# Equus caballus HAPLN3 (Hyaluronan and proteoglycan link protein 3)

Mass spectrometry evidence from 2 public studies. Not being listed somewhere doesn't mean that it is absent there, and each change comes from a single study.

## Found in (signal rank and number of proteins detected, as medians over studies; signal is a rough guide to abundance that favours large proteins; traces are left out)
• deep digital flexor tendon — #280 of 3900 (1 study)
• superficial digital flexor tendon — #400 of 4600 (1 study)
• articular cartilage — #440 of 3000 (1 study)
• common digital extensor tendon — #510 of 3800 (1 study)

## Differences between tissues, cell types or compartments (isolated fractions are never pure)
• deep digital flexor tendon vs common digital extensor tendon [Equus caballus]: 1.8x higher (n=19)